Title: PODXL, Podocalyxin in Equus caballus [A0A3Q2IG74]

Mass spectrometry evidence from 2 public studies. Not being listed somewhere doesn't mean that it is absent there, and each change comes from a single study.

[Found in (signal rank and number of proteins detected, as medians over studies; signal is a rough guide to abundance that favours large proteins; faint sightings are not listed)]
superficial digital flexor tendon — #2200 of 4600 (1 study)
left ventricle — #1700 of 2700 (1 study)
left atrium — #1900 of 3100 (1 study)
right atrium — #2000 of 3000 (1 study)
deep digital flexor tendon — #2300 of 3900 (1 study)
common digital extensor tendon — #2600 of 3800 (1 study)